== SF3B5 – Splicing factor 3B subunit 5, Gallus gallus [A0A1D5P7U7] ==

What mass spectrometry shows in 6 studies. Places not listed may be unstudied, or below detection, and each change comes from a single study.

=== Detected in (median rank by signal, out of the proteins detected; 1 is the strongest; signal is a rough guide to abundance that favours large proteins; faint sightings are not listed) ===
* midbrain — #1400 of 5800 (1 study)
* DT40 cells — #1400 of 5100 (2 studies, 1300 to 1500)
* brain — #2100 of 6300 (1 study)
* liver — #3300 of 5300 (1 study)

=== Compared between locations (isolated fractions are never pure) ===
* Gallus gallus embryo cells | migrasomes (collagen) vs cell body | 1.8x lower (n=3)
* Gallus gallus embryo cells | migrasomes (trypsin) vs cell body | 1.9x lower (n=2)